Rv2003c, Uncharacterized protein Rv2003c, Mycobacterium tuberculosis [P9WJZ5]

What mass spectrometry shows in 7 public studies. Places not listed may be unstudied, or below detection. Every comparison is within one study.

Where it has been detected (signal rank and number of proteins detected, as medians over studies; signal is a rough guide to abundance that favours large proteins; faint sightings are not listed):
  cultured cells [no. 890 of 2000 (6 studies, 600 to 1400)]

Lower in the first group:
  Mycobacterium tuberculosis H37Ra cells grown in 7H9 medium with OADC; corramycin (0.125x MIC, 5 d) vs DMSO: 2.5× (n=4)
  cell lysate of Mycobacterium tuberculosis clinical isolate S169 cultures; acid stress pH 4.5 vs pH 6.5: 3.6× (n=3)